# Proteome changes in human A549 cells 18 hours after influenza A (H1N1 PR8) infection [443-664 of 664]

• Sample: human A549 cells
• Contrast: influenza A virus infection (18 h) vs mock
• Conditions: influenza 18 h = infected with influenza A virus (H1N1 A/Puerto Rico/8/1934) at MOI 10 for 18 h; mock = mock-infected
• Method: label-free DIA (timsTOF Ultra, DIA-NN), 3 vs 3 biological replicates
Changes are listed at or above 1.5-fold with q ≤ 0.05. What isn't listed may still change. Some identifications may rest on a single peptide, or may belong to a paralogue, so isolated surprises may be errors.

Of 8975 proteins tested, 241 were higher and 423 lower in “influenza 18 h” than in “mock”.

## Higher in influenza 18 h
• SEC62 (Translocation protein SEC62): 1.6x
• COX7B (Cytochrome c oxidase subunit 7B, mitochondrial): 1.6x
• SLC39A14 (Metal cation symporter ZIP14): 1.6x
• CLYBL (Citramalyl-CoA lyase, mitochondrial): 1.6x
• NXT1 (NTF2-related export protein 1): 1.6x
• PRMT2 (Protein arginine N-methyltransferase 2): 1.6x
• NAMPT (Nicotinamide phosphoribosyltransferase): 1.6x
• ZCCHC3 (Zinc finger CCHC domain-containing protein 3): 1.6x
• COA7 (Cytochrome c oxidase assembly factor 7): 1.6x
• RRP15 (RRP15-like protein): 1.6x
• MGAT2 (Alpha-1,6-mannosyl-glycoprotein 2-beta-N-acetylglucosaminyltransferase): 1.6x
• HSPA13 (Heat shock 70 kDa protein 13): 1.6x
• TAP2 (Antigen peptide transporter 2): 1.6x
• TRAFD1 (TRAF-type zinc finger domain-containing protein 1): 1.6x
• MLX (Max-like protein X): 1.6x
• GPCPD1 (Glycerophosphocholine phosphodiesterase GPCPD1): 1.6x
• RND3 (Rho-related GTP-binding protein RhoE): 1.6x
• KBTBD6 (Kelch repeat and BTB domain-containing protein 6): 1.6x
• AZI2 (5-azacytidine-induced protein 2): 1.6x
• SRPRA (Signal recognition particle receptor subunit alpha): 1.6x
• ABT1 (Activator of basal transcription 1): 1.6x
• IQCB1 (IQ calmodulin-binding motif-containing protein 1): 1.6x
• RPL13 (Large ribosomal subunit protein eL13): 1.6x
• PUS3 (tRNA pseudouridine(38/39) synthase): 1.6x
• GSTM3 (Glutathione S-transferase Mu 3): 1.6x
• TOB1 (Protein Tob1): 1.6x
• DERL2 (Derlin-2): 1.6x
• BRD2 (Bromodomain-containing protein 2): 1.6x
• PSMB10 (Proteasome subunit beta type-10): 1.6x
• ZNF503 (Zinc finger protein 503): 1.6x
• CCDC71L (Coiled-coil domain-containing protein 71L): 1.6x
• LUC7L3 (Luc7-like protein 3): 1.6x
• DDX60L (Probable ATP-dependent RNA helicase DDX60-like): 1.6x
• MB21D2 (Nucleotidyltransferase MB21D2): 1.6x
• CRABP2 (Cellular retinoic acid-binding protein 2): 1.6x
• RAMAC (RNA guanine-N7 methyltransferase activating subunit): 1.6x
• BCL2L2 (Bcl-2-like protein 2): 1.6x
• SPTY2D1 (Protein SPT2 homolog): 1.6x
• RHBDD2 (Rhomboid domain-containing protein 2): 1.6x
• GPX2 (Glutathione peroxidase 2): 1.6x
• MYD88 (Myeloid differentiation primary response protein MyD88): 1.5x
• SPIN4 (Spindlin-4): 1.5x
• LGALS8 (Galectin-8): 1.5x
• DENR (Density-regulated protein): 1.5x
• CYCS (Cytochrome c): 1.5x
• CBX4 (E3 SUMO-protein ligase CBX4): 1.5x
• CAMSAP3 (Calmodulin-regulated spectrin-associated protein 3): 1.5x
• TBX3 (T-box transcription factor TBX3): 1.5x
• RTN2 (Reticulon-2): 1.5x
• BCL10 (B-cell lymphoma/leukemia 10): 1.5x
• HCCS (Holocytochrome c-type synthase): 1.5x
• UBE2L6 (Ubiquitin/ISG15-conjugating enzyme E2 L6): 1.5x
• NFKBIA (NF-kappa-B inhibitor alpha): 1.5x
• IFITM3 (Interferon-induced transmembrane protein 3): 1.5x
• CASP7 (Caspase-7): 1.5x
• C14orf119 (Uncharacterized protein C14orf119): 1.5x
• TXNL4B (Thioredoxin-like protein 4B): 1.5x
• AEN (Apoptosis-enhancing nuclease): 1.5x
• SULT1A1 (Sulfotransferase 1A1): 1.5x
• ALG11 (GDP-Man:Man(3)GlcNAc(2)-PP-Dol alpha-1,2-mannosyltransferase): 1.5x

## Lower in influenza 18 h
• KLHL31 (Kelch-like protein 31): 1.8x
• PBK (Lymphokine-activated killer T-cell-originated protein kinase): 1.8x
• PODXL (Podocalyxin): 1.8x
• MIB2 (E3 ubiquitin-protein ligase MIB2): 1.8x
• C1orf122 (Uncharacterized protein C1orf122): 1.8x
• PTPRM (Receptor-type tyrosine-protein phosphatase mu): 1.8x
• EEF2K (Eukaryotic elongation factor 2 kinase): 1.8x
• SVIP (Small VCP/p97-interacting protein): 1.8x
• SOAT1 (Sterol O-acyltransferase 1): 1.8x
• RACGAP1 (Rac GTPase-activating protein 1): 1.8x
• HELLS (Lymphoid-specific helicase): 1.8x
• ZFAND6 (AN1-type zinc finger protein 6): 1.8x
• ULK1 (Serine/threonine-protein kinase ULK1): 1.8x
• MTFR1 (Mitochondrial fission regulator 1): 1.8x
• KIF23 (Kinesin-like protein KIF23): 1.8x
• MLLT10 (Protein AF-10): 1.8x
• SYNM (Synemin): 1.8x
• PYCR2 (Pyrroline-5-carboxylate reductase 2): 1.8x
• HGSNAT (Heparan-alpha-glucosaminide N-acetyltransferase): 1.8x
• NTRK3 (NT-3 growth factor receptor): 1.8x
• PTK7 (Inactive tyrosine-protein kinase 7): 1.8x
• STYX (Serine/threonine/tyrosine-interacting protein): 1.8x
• SLC38A1 (Sodium-coupled neutral amino acid symporter 1): 1.8x
• SEMA3C (Semaphorin-3C): 1.8x
• NPM3 (Nucleoplasmin-3): 1.8x
• SLC44A1 (Choline transporter-like protein 1): 1.8x
• SDCCAG8 (Serologically defined colon cancer antigen 8): 1.8x
• EXT2 (Exostosin-2): 1.8x
• CHEK1 (Serine/threonine-protein kinase Chk1): 1.7x
• UNC13D (Protein unc-13 homolog D): 1.7x
• GTSE1 (G2 and S phase-expressed protein 1): 1.7x
• PCED1B (PC-esterase domain-containing protein 1B): 1.7x
• SEPTIN8 (Septin-8): 1.7x
• CCNB1 (G2/mitotic-specific cyclin-B1): 1.7x
• KNSTRN (Small kinetochore-associated protein): 1.7x
• CFH (Complement factor H): 1.7x
• DAAM1 (Disheveled-associated activator of morphogenesis 1): 1.7x
• CBX5 (Chromobox protein homolog 5): 1.7x
• ZNF580 (Zinc finger protein 580): 1.7x
• P3H2 (Prolyl 3-hydroxylase 2): 1.7x
• GRN (Progranulin): 1.7x
• PHLDB1 (Pleckstrin homology-like domain family B member 1): 1.7x
• ABCA3 (Phospholipid-transporting ATPase ABCA3): 1.7x
• ABCC5 (ATP-binding cassette sub-family C member 5): 1.7x
• BICC1 (Protein bicaudal C homolog 1): 1.7x
• PAPPA (Pappalysin-1): 1.7x
• PYCR3 (Pyrroline-5-carboxylate reductase 3): 1.7x
• FAM161A (Protein FAM161A): 1.7x
• SCD5 (Stearoyl-CoA desaturase 5): 1.7x
• EHMT1 (Histone-lysine N-methyltransferase EHMT1): 1.7x
• XIAP (E3 ubiquitin-protein ligase XIAP): 1.7x
• TIMELESS (Protein timeless homolog): 1.7x
• NLRC5 (Protein NLRC5): 1.7x
• NFKBIB (NF-kappa-B inhibitor beta): 1.7x
• MAP3K6 (Mitogen-activated protein kinase kinase kinase 6): 1.7x
• SPICE1 (Spindle and centriole-associated protein 1): 1.7x
• SEMA3A (Semaphorin-3A): 1.7x
• ZDHHC20 (Palmitoyltransferase ZDHHC20): 1.7x
• LONP2 (Lon protease homolog 2, peroxisomal): 1.7x
• DFFA (DNA fragmentation factor subunit alpha): 1.7x
• STOML2 (Stomatin-like protein 2, mitochondrial): 1.7x
• IQGAP3 (Ras GTPase-activating-like protein IQGAP3): 1.7x
• CERCAM (Inactive glycosyltransferase 25 family member 3): 1.7x
• ZHX3 (Zinc fingers and homeoboxes protein 3): 1.7x
• P4HA2 (Prolyl 4-hydroxylase subunit alpha-2): 1.7x
• RXRA (Retinoic acid receptor RXR-alpha): 1.7x
• ALDH3B1 (Aldehyde dehydrogenase family 3 member B1): 1.7x
• CEP131 (Centrosomal protein of 131 kDa): 1.7x
• RAD18 (E3 ubiquitin-protein ligase RAD18): 1.7x
• ITPKB (Inositol-trisphosphate 3-kinase B): 1.7x
• NEO1 (Neogenin): 1.7x
• CD109 (CD109 antigen): 1.7x
• ADAM9 (Disintegrin and metalloproteinase domain-containing protein 9): 1.7x
• OSGIN1 (Oxidative stress-induced growth inhibitor 1): 1.6x
• CYFIP2 (Cytoplasmic FMR1-interacting protein 2): 1.6x
• CCPG1 (Cell cycle progression protein 1): 1.6x
• HMMR (Hyaluronan mediated motility receptor): 1.6x
• MKI67 (Proliferation marker protein Ki-67): 1.6x
• TRIM41 (E3 ubiquitin-protein ligase TRIM41): 1.6x
• WBP2 (WW domain-binding protein 2): 1.6x
• CNNM1 (Metal transporter CNNM1): 1.6x
• SF3A2 (Splicing factor 3A subunit 2): 1.6x
• HPGD (15-hydroxyprostaglandin dehydrogenase [NAD(+)]): 1.6x
• ZNF217 (Zinc finger protein 217): 1.6x
• STAT3 (Signal transducer and activator of transcription 3): 1.6x
• CIT (Citron Rho-interacting kinase): 1.6x
• ECT2 (Protein ECT2): 1.6x
• PRIM2 (DNA primase large subunit): 1.6x
• SCARB1 (Scavenger receptor class B member 1): 1.6x
• IGSF3 (Immunoglobulin superfamily member 3): 1.6x
• KIF20A (Kinesin-like protein KIF20A): 1.6x
• MYCBP (c-Myc-binding protein): 1.6x
• MAP2K5 (Dual specificity mitogen-activated protein kinase kinase 5): 1.6x
• GINS1 (DNA replication complex GINS protein PSF1): 1.6x
• ZNF518A (Zinc finger protein 518A): 1.6x
• WDR6 (tRNA (34-2'-O)-methyltransferase regulator WDR6): 1.6x
• UBXN2B (UBX domain-containing protein 2B): 1.6x
• AP1S2 (AP-1 complex subunit sigma-2): 1.6x
• NBR1 (Next to BRCA1 gene 1 protein): 1.6x
• SLC35F6 (Solute carrier family 35 member F6): 1.6x
• CCNDBP1 (Cyclin-D1-binding protein 1): 1.6x
• CCN1 (CCN family member 1): 1.6x
• SLC38A7 (Sodium-coupled neutral amino acid transporter 7): 1.6x
• POLR2I (DNA-directed RNA polymerase II subunit RPB9): 1.6x
• CHD6 (Chromodomain-helicase-DNA-binding protein 6): 1.6x
• RBPMS (RNA-binding protein with multiple splicing): 1.6x
• FUT5 (4-galactosyl-N-acetylglucosaminide 3-alpha-L-fucosyltransferase FUT5): 1.6x
• IPP (Actin-binding protein IPP): 1.6x
• STXBP4 (Syntaxin-binding protein 4): 1.6x
• AURKB (Aurora kinase B): 1.6x
• KIF4A (Chromosome-associated kinesin KIF4A): 1.6x
• MTCL2 (Microtubule cross-linking factor 2): 1.6x
• TCEA2 (Transcription elongation factor A protein 2): 1.6x
• COP1 (E3 ubiquitin-protein ligase COP1): 1.6x
• CDK5RAP2 (CDK5 regulatory subunit-associated protein 2): 1.6x
• PIAS1 (E3 SUMO-protein ligase PIAS1): 1.6x
• SMTN (Smoothelin): 1.6x
• BMPR1B (Bone morphogenetic protein receptor type-1B): 1.6x
• MMADHC (Cobalamin trafficking protein CblD): 1.6x
• ITPK1 (Inositol-tetrakisphosphate 1-kinase): 1.6x
• UBE2R2 (Ubiquitin-conjugating enzyme E2 R2): 1.6x
• MARCHF6 (E3 ubiquitin-protein ligase MARCHF6): 1.6x
• HIF1AN (Hypoxia-inducible factor 1-alpha inhibitor): 1.6x
• UHRF1 (E3 ubiquitin-protein ligase UHRF1): 1.6x
• NDRG3 (Protein NDRG3): 1.6x
• VPS13B (Intermembrane lipid transfer protein VPS13B): 1.6x
• ALPK2 (Alpha-protein kinase 2): 1.6x
• KANK2 (KN motif and ankyrin repeat domain-containing protein 2): 1.6x
• RPAIN (RPA-interacting protein): 1.5x
• GLG1 (Golgi apparatus protein 1): 1.5x
• NUF2 (Kinetochore protein Nuf2): 1.5x
• SLC16A3 (Monocarboxylate transporter 4): 1.5x
• TMEM237 (Transmembrane protein 237): 1.5x
• DIAPH3 (Protein diaphanous homolog 3): 1.5x
• SDF4 (45 kDa calcium-binding protein): 1.5x
• BRD7 (Bromodomain-containing protein 7): 1.5x
• KIDINS220 (Kinase D-interacting substrate of 220 kDa): 1.5x
• SPTLC1 (Serine palmitoyltransferase 1): 1.5x
• AFAP1 (Actin filament-associated protein 1): 1.5x
• TPX2 (Targeting protein for Xklp2): 1.5x
• DNMT1 (DNA (cytosine-5)-methyltransferase 1): 1.5x
• BBX (HMG box transcription factor BBX): 1.5x
• TINF2 (TERF1-interacting nuclear factor 2): 1.5x
• RAD54B (DNA repair and recombination protein RAD54B): 1.5x
• LASP1 (LIM and SH3 domain protein 1): 1.5x
• SLC39A10 (Zinc transporter ZIP10): 1.5x
• COX6B1 (Cytochrome c oxidase subunit 6B1): 1.5x
• NSD2 (Histone-lysine N-methyltransferase NSD2): 1.5x
• STXBP1 (Syntaxin-binding protein 1): 1.5x
• TBL1XR1 (F-box-like/WD repeat-containing protein TBL1XR1): 1.5x
• NR2C2 (Nuclear receptor subfamily 2 group C member 2): 1.5x
• NIPAL3 (NIPA-like protein 3): 1.5x
• HTRA2 (Serine protease HTRA2, mitochondrial): 1.5x
• PDK2 ([Pyruvate dehydrogenase (acetyl-transferring)] kinase isozyme 2, mitochondrial): 1.5x
• GIPC1 (PDZ domain-containing protein GIPC1): 1.5x
• ATF7IP (Activating transcription factor 7-interacting protein 1): 1.5x
• LIMCH1 (LIM and calponin homology domains-containing protein 1): 1.5x
• RPS6KB2 (Ribosomal protein S6 kinase beta-2): 1.5x
• LIG1 (DNA ligase 1): 1.5x
• RANBP10 (Ran-binding protein 10): 1.5x
• INVS (Inversin): 1.5x
• CRIPT (Cysteine-rich PDZ-binding protein): 1.5x